## Os03g0275500 – Os03g0275500 protein in Oryza sativa [Q0DT16]

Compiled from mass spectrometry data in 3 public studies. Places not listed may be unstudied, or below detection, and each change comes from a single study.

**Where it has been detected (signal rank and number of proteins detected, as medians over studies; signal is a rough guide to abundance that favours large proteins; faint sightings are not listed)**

* leaf	rank 2000 of 7700 (2 studies, 1600 to 2400)
* seedling	rank 2300 of 4200 (1 study)
* seed	rank 3400 of 6000 (1 study)

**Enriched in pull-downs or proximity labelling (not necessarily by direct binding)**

* pull-down from GPX1-overexpressing line vs wild type, in pull-downs from native extracts of 2-week-old rice seedlings: 3.8× (n=3)

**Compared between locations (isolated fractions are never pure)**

* seed vs leaf, in Oryza sativa: 3.1× lower (n=3)